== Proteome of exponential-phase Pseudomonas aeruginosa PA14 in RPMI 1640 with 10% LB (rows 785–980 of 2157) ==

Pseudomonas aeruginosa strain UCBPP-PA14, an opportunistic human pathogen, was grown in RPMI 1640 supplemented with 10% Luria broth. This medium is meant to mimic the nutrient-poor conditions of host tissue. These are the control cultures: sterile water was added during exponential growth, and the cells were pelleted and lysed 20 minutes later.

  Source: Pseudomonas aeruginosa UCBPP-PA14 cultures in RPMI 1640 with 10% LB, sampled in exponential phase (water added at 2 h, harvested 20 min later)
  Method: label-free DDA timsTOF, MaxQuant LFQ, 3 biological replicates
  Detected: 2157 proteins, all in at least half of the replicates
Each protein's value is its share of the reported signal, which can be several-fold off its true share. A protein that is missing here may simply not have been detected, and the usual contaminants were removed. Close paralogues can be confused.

rank,symbol,accession,description,amount (%)
785,PA14_62190,A0A0H2ZHT0,Tetratricopeptide repeat protein,0.017
786,PA14_03490,A0A0H2ZK86,Putative decarboxylase,0.017
787,ribB,A0A0H2ZEN7,"3,4-dihydroxy-2-butanone 4-phosphate synthase",0.017
788,leuD,Q02PT3,3-isopropylmalate dehydratase small subunit,0.017
789,sseA,A0A0H2Z797,3-mercaptopyruvate sulfurtransferase,0.017
790,prpC,A0A0H2Z6P5,Citrate synthase,0.017
791,nth,A0A0H2ZEF6,Endonuclease III,0.017
792,pchE,A0A0H2ZGB9,Pyochelin synthetase PchE,0.017
793,cumA,A0A0H2ZF29,Putative multicopper oxidase,0.017
794,PA14_11250,A0A0H2ZFV6,dTDP-4-dehydrorhamnose reductase,0.017
795,PA14_33420,A0A0H2ZBI8,Putative hydrolase,0.016
796,PA14_06130,A0A0H2ZL12,Virginiamycin B lyase,0.016
797,pcaD,A0A0H2ZKE7,Beta-ketoadipate enol-lactone hydrolase,0.016
798,gnyB,A0A0H2ZA59,Acyl-CoA carboxyltransferase beta chain,0.016
799,aspP,A0A0H2ZI61,ADP-ribose diphosphatase,0.016
800,maiA,A0A0H2ZAE2,Maleylacetoacetate isomerase,0.016
801,PA14_20670,A0A0H2ZE30,Putative glutamine synthetase,0.016
802,betA,Q02DZ0,Oxygen-dependent choline dehydrogenase,0.016
803,lpxD,Q02RB8,UDP-3-O-acylglucosamine N-acyltransferase,0.016
804,PA14_44120,A0A0H2Z9C3,Putative 3-hydroxyisobutyrate dehydrogenase,0.016
805,ppx,A0A0H2ZJ54,Exopolyphosphatase,0.016
806,sun,A0A0H2ZJY3,16S rRNA m5C967 methyltransferase,0.016
807,mreB,A0A0H2ZGL8,Cell shape-determining protein MreB,0.016
808,PA14_32280,A0A0H2ZBJ2,Immunity protein Imm33 domain-containing protein,0.016
809,recA,Q02R89,Protein RecA,0.016
810,nrdR,Q02SM4,Transcriptional repressor NrdR,0.016
811,typA,A0A0H2ZIV2,50S ribosomal subunit assembly factor BipA,0.016
812,murA,Q02GZ1,UDP-N-acetylglucosamine 1-carboxyvinyltransferase,0.016
813,PA14_24990,A0A0H2ZD72,Lysozyme inhibitor LprI-like N-terminal domain-containing protein,0.016
814,gloA3,A0A0H2ZIJ3,Lactoylglutathione lyase,0.016
815,PA14_19205,A0A0H2ZM79,Nudix hydrolase domain-containing protein,0.015
816,PA14_72690,A0A0H2ZJU5,Putative glutamine synthetase,0.015
817,bkdA1,A0A0H2ZAU0,2-oxoisovalerate dehydrogenase subunit alpha,0.015
818,cyaY,A0A0H2ZJ01,Iron-sulfur cluster assembly protein CyaY,0.015
819,katB,A0A0H2ZHQ1,Catalase,0.015
820,rnt,Q02QZ9,Ribonuclease T,0.015
821,ycfJ,A0A0H2ZF00,Putative outer membrane protein,0.015
822,PA14_69030,A0A0H2ZIU1,Cell division protein ZapA,0.015
823,adi,A0A0H2Z9Q9,Putative Orn/Arg/Lys decarboxylase,0.015
824,PA14_53300,A0A0H2Z7H4,Alkyl hydroperoxide reductase C,0.015
825,PA14_26090,A0A0H2ZD27,Putative hydrolase,0.015
826,PA14_16210,A0A0H2ZES1,YaeQ family protein,0.015
827,PA14_66890,A0A0H2ZIG9,Polyhydroxyalkanoic acid system protein,0.015
828,sbcB,A0A0H2ZGF7,Exodeoxyribonuclease I,0.015
829,pheS,Q02NN7,Phenylalanine--tRNA ligase alpha subunit,0.015
830,mutT,A0A0H2ZGM7,Putative pyrophosphohydrolase,0.015
831,PA14_60550,A0A0H2ZH67,Endopeptidase La,0.015
832,yrbH,A0A0H2ZGR5,Arabinose 5-phosphate isomerase,0.015
833,icc,A0A0H2ZI99,"3,5-cyclic adenosine monophosphate phosphodiesterase CpdA",0.015
834,PA14_09790,A0A0H2ZG74,Putative transcriptional regulator,0.015
835,cheA,A0A0H2Z8U8,Histidine kinase,0.015
836,ubiE,Q02EV4,Ubiquinone/menaquinone biosynthesis C-methyltransferase UbiE,0.015
837,ibpA,A0A0H2ZDI9,Putative small heat shock protein,0.015
838,PA14_12360,A0A0H2ZFQ1,DUF1820 family protein,0.015
839,PA14_05220,A0A0H2ZL24,Cystathionine beta-synthase,0.014
840,hemE,Q02EY3,Uroporphyrinogen decarboxylase,0.014
841,PA14_34670,A0A0H2ZB95,Putative enzyme of the cupin superfamily,0.014
842,moxR,A0A0H2ZGH4,Putative methanol dehydrogenase regulatory protein,0.014
843,mtnD,Q02KH4,Acireductone dioxygenase,0.014
844,PA14_00480,A0A0H2ZJV9,DUF1161 domain-containing protein,0.014
845,fbp,Q02EQ6,"Fructose-1,6-bisphosphatase class 1",0.014
846,fumC1,A0A0H2ZFR2,Fumarate hydratase class II,0.014
847,PA14_12550,A0A0H2ZEI1,Globin domain-containing protein,0.014
848,murB,A0A0H2ZD69,UDP-N-acetylenolpyruvoylglucosamine reductase,0.014
849,oprE,A0A0H2ZKS8,Anaerobically-induced outer membrane porin OprE,0.014
850,PA14_67020,A0A0H2ZIH2,Uncharacterized protein,0.014
851,PA14_15600,A0A0H2ZDX8,Bacteriophage T5 Orf172 DNA-binding domain-containing protein,0.014
852,PA14_09550,A0A0H2ZG47,Putative 3-carboxymuconate cyclase,0.014
853,pyrD,Q02PL5,Dihydroorotate dehydrogenase (quinone),0.014
854,ilvI,A0A0H2ZGQ7,Acetolactate synthase,0.014
855,pilZ,A0A0H2ZD30,Type 4 fimbrial biogenesis protein PilZ,0.014
856,PA14_39790,A0A0H2ZA02,Uncharacterized protein,0.014
857,PA14_32890,A0A0H2ZBD8,Lipoprotein YgdI/YgdR-like SH3-like domain-containing protein,0.014
858,PA14_72870,A0A0H2ZJW3,Putative glutamate-1-semialdehyde aminotransferase,0.014
859,PA14_40560,A0A0H2Z9M7,DUF3509 domain-containing protein,0.014
860,PA14_24665,A0A0H2ZLV8,THUMP domain-containing protein,0.014
861,hflK,A0A0H2ZI80,Protein HflK,0.014
862,omlA,A0A0H2ZHU3,Outer membrane protein assembly factor BamE,0.014
863,nadE,Q02F98,NH(3)-dependent NAD(+) synthetase,0.014
864,PA14_67850,A0A0H2ZHM7,"Putative ABC-type amino acid transport protein, periplasmic component",0.014
865,sbp,A0A0H2ZKY4,Sulfate-binding protein,0.014
866,PA14_16840,A0A0H2ZES8,Putative lipoprotein,0.014
867,PA14_01730,A0A0H2ZKF2,Polyphosphate kinase,0.014
868,PA14_71570,A0A0H2ZJL9,Putative glucose-6-phosphate 1-epimerase,0.014
869,PA14_04010,A0A0H2ZKB4,Transcriptional regulator,0.014
870,gntR,A0A0H2ZA03,Transcriptional regulator GntR,0.014
871,PA14_66580,A0A0H2ZID1,Putative Type II secretory pathway protein,0.014
872,PA14_60040,A0A0H2ZHB1,Antitoxin ParD,0.013
873,PA14_43040,A0A0H2Z8A7,Type VI secretion system contractile sheath small subunit,0.013
874,PA14_17570,A0A0H2ZET8,Putative metallo-beta-lactamase superfamily protein,0.013
875,ycbL,A0A0H2Z7G0,Uncharacterized protein,0.013
876,PA14_71780,A0A0H2ZJM4,"Putative transcriptional regulator, RpiR family",0.013
877,aspC,A0A0H2ZHV0,Aminotransferase,0.013
878,tolB,A0A0H2Z6C4,Tol-Pal system protein TolB,0.013
879,mexA,A0A0H2ZKX6,RND multidrug efflux membrane fusion protein MexA,0.013
880,apeB,Q02Q78,Probable M18 family aminopeptidase 2,0.013
881,PA14_34460,A0A0H2ZB86,Putative alkylhydroperoxidase,0.013
882,PA14_29230,A0A0H2ZCC5,Putative hydrolase,0.013
883,PA14_66170,A0A0H2ZIJ0,Putative carbamoyltransferase,0.013
884,PA14_44820,A0A0H2Z968,5-hydroxyisourate hydrolase,0.013
885,sspA,A0A0H2ZFM5,Stringent starvation protein A,0.013
886,PA14_72920,A0A0H2ZJV0,Knr4/Smi1-like domain-containing protein,0.013
887,PA14_27910,A0A0H2ZCP1,Putative thioesterase,0.013
888,cpo,A0A0H2ZB52,Chloroperoxidase,0.013
889,recR,Q02K17,Recombination protein RecR,0.013
890,PA14_57980,A0A0H2ZGK7,Putative phosphoryl carrier protein,0.013
891,sucA,A0A0H2Z9D0,Oxoglutarate dehydrogenase (succinyl-transferring),0.013
892,PA14_11910,A0A0H2ZFW1,MaoC-like domain-containing protein,0.013
893,pyrB,Q02U10,Aspartate carbamoyltransferase catalytic subunit,0.013
894,PA14_57510,A0A0H2ZGN9,Putative secreted lipoprotein,0.013
895,rhs,A0A0H2ZCC4,RHS repeat protein,0.013
896,aceK,Q02JM4,Isocitrate dehydrogenase kinase/phosphatase,0.013
897,lecB,A0A0H2ZE85,Fucose-binding lectin PA-IIL,0.013
898,PA14_00670,A0A0H2ZJX7,DUF1993 domain-containing protein,0.013
899,PA14_11010,A0A0H2ZFY7,DUF2218 domain-containing protein,0.013
900,PA14_59150,A0A0H2ZH21,Putative single-stranded DNA binding protein,0.013
901,ackA,Q02HZ4,Acetate kinase,0.013
902,ureC,A0A0H2ZI17,Urease subunit alpha,0.013
903,ompP1,A0A0H2Z8F8,Putative outer membrane protein,0.012
904,PA14_04040,A0A0H2ZKN8,DUF2059 domain-containing protein,0.012
905,gnyA,A0A0H2ZA94,Biotin carboxylase,0.012
906,hisC2,A0A0H2ZDI8,Histidinol-phosphate aminotransferase,0.012
907,PA14_59845,A0A0H2ZM14,DUF2845 domain-containing protein,0.012
908,pabC,A0A0H2ZCV9,4-amino-4-deoxychorismate lyase,0.012
909,dadA,A0A0H2ZJB9,D-amino acid dehydrogenase,0.012
910,clpS,Q02NB3,ATP-dependent Clp protease adapter protein ClpS,0.012
911,ffh,A0A0H2ZF03,Signal recognition particle protein,0.012
912,pheC,A0A0H2ZEJ4,Cyclohexadienyl dehydratase,0.012
913,miaB,Q02SE8,tRNA-2-methylthio-N(6)-dimethylallyladenosine synthase,0.012
914,dacB,A0A0H2ZD24,Putative D-alanyl-D-alanine carboxypeptidase,0.012
915,apaG,Q02TH2,Protein ApaG,0.012
916,minC,Q02Q74,Probable septum site-determining protein MinC,0.012
917,PA14_19450,Q02QU2,UPF0502 protein PA14_19450,0.012
918,PA14_15580,A0A0H2ZF76,"Possible Type II restriction enzyme, methylase subunit",0.012
919,PA14_16130,A0A0H2ZEZ5,Putative carnitine dehydratase,0.012
920,PA14_61720,A0A0H2ZHF6,Tetratricopeptide repeat protein,0.012
921,PA14_16560,A0A0H2ZDR1,Putative lipoprotein,0.012
922,PA14_21960,A0A0H2ZDS6,"Putative ABC transporter, periplasmic substrate-binding protein",0.012
923,fliA,A0A0H2Z926,RNA polymerase sigma factor FliA,0.012
924,yncB,A0A0H2ZAV6,Putative NADP-dependent oxidoreductase,0.012
925,rpmD,Q02T62,Large ribosomal subunit protein uL30,0.012
926,PA14_12730,A0A0H2ZFD8,Possible isochorismatase family protein,0.012
927,PA14_58410,A0A0H2ZH48,Putative outer membrane porin,0.012
928,aldG,A0A0H2ZB67,Putative oxidoreductase,0.012
929,truD,Q02R98,tRNA pseudouridine synthase D,0.012
930,lepA,Q02HR9,Elongation factor 4,0.012
931,trkA,A0A0H2ZJT5,Trk system potassium uptake protein TrkA,0.012
932,PA14_21070,A0A0H2ZE50,Putative MerR-family transcriptional regulator,0.012
933,PA14_01510,A0A0H2ZKD2,Putative plasmid stabilisation system protein,0.012
934,hflX,A0A0H2ZH96,GTPase HflX,0.012
935,PA14_10730,A0A0H2ZFT2,AMP nucleosidase,0.012
936,algZ,A0A0H2ZEB1,DNA binding-protein,0.012
937,proC,A0A0H2ZK42,Pyrroline-5-carboxylate reductase,0.012
938,rnr,A0A0H2ZI34,Ribonuclease R,0.012
939,dppA2,A0A0H2ZGW2,Di/tripeptide-binding protein 2,0.011
940,ybeY,Q02SF0,Endoribonuclease YbeY,0.011
941,tex,A0A0H2ZJ16,Putative transcriptional accessory protein,0.011
942,PA14_34840,A0A0H2ZB73,Putative non-ribosomal peptide synthetase,0.011
943,PA14_14710,A0A0H2ZFC9,Putative Rrf2 family protein,0.011
944,PA14_23210,A0A0H2ZDP1,Putative phosphoglycolate phosphatase,0.011
945,PA14_51920,A0A0H2Z7Q3,Acylphosphatase,0.011
946,PA14_48970,A0A0H2Z711,Helix destabilizing protein of bacteriophage Pf1,0.011
947,lptD,Q02TG8,LPS-assembly protein LptD,0.011
948,hisI,Q02EV1,Phosphoribosyl-AMP cyclohydrolase,0.011
949,flgL,A0A0H2Z7W6,Flagellar hook-associated protein type 3 FlgL,0.011
950,prfA,Q02G09,Peptide chain release factor 1,0.011
951,phzS,A0A0H2ZGC1,Flavin-containing monooxygenase,0.011
952,pepP,A0A0H2ZJ38,Aminopeptidase P,0.011
953,PA14_62230,A0A0H2ZGR2,APH domain-containing protein,0.011
954,PA14_25790,A0A0H2ZCV2,Putative selenocysteine lyase,0.011
955,oprM,A0A0H2ZKJ8,Major intrinsic multiple antibiotic resistance efflux outer membrane protein OprM,0.011
956,bkdA2,A0A0H2ZB02,"2-oxoisovalerate dehydrogenase, beta subunit",0.011
957,exoT,A0A0H2ZK02,Exoenzyme T,0.011
958,PA14_29390,A0A0H2ZCD8,Phage_base_V domain-containing protein,0.011
959,fliH,A0A0H2Z7X7,Probable flagellar assembly protein,0.011
960,ybgC,A0A0H2Z7G4,Uncharacterized protein,0.011
961,hslO,Q02EH1,33 kDa chaperonin,0.011
962,secA,Q02H37,Protein translocase subunit SecA,0.011
963,PA14_18070,A0A0H2ZED1,Putative periplasmic metal-binding protein,0.011
964,purC,Q02IH8,Phosphoribosylaminoimidazole-succinocarboxamide synthase,0.011
965,sspB,A0A0H2ZGQ3,Stringent starvation protein B,0.011
966,flaG,A0A0H2Z7K5,Uncharacterized protein,0.011
967,PA14_28350,A0A0H2ZCK6,AB hydrolase-1 domain-containing protein,0.011
968,fliS,A0A0H2Z6T1,Flagellar secretion chaperone FliS,0.011
969,PA14_24260,A0A0H2ZDB9,DUF2797 domain-containing protein,0.011
970,PA14_66150,A0A0H2ZI96,GNAT family N-acetyltransferase,0.01
971,murF,A0A0H2ZGN5,UDP-N-acetylmuramoyl-tripeptide--D-alanyl-D-alanine ligase,0.01
972,PA14_10480,A0A0H2ZFV3,Putative transcriptional regulator,0.01
973,PA14_61980,A0A0H2ZGP9,Chromosome partitioning protein,0.01
974,nuoC,Q02ND1,NADH-quinone oxidoreductase subunit C/D,0.01
975,moaC,Q02S84,Cyclic pyranopterin monophosphate synthase,0.01
976,dapE,Q02IY2,Succinyl-diaminopimelate desuccinylase,0.01
977,PA14_33530,A0A0H2ZA85,"Putative ABC transporter, periplasmic substrate-binding protein",0.01
978,yhiN,A0A0H2ZKU8,Putative periplasmic protein,0.01
979,flgD,A0A0H2Z7T3,Basal-body rod modification protein FlgD,0.01
980,holA,A0A0H2ZEJ7,DNA polymerase III subunit delta,0.01